# Zymomonas mobilis Nucleoside triphosphate pyrophosphatase (ZMO0043)

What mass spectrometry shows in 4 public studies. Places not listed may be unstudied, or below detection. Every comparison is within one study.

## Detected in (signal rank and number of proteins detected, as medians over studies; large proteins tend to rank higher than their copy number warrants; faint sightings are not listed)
- cultured cells | #1200 of 1700 (1 study)

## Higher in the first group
- cell pellets of Zymomonas mobilis ZM4 expressing Caulobacter crescentus glycosyl hydrolase GH3 | cellobiose-adapted growth vs glucose growth | 1.5-fold (n=3)
- Zymomonas mobilis ZM4 cells grown in rich medium with glucose | aerobic vs anaerobic growth, rich medium, growth phase | 1.9-fold (n=3)
- Zymomonas mobilis ZM4 cells grown in rich medium with glucose | aerobic vs anaerobic growth, rich medium, stationary phase | 2.3-fold (n=3)
- Zymomonas mobilis ZM4 cells grown in minimal medium with glucose vs Zymomonas mobilis ZM4 cells grown in rich medium with glucose | minimal vs rich medium, anaerobic, growth phase | 2.2-fold (n=3)
- Zymomonas mobilis ZM4 cultures grown anaerobically | 0.15 M isobutanol vs untreated minimal medium | 1.8-fold (n=4)